# HexCer 16:1;O2/25:0;O

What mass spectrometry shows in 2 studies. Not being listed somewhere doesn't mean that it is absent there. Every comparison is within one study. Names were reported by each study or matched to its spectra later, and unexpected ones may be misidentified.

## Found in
intestinal lumen (Homo sapiens)	1 study
stool (Homo sapiens)	1 study
brown adipose tissue (Mus musculus)	1 study
feces (Mus musculus)	1 study
small intestine (Mus musculus)	1 study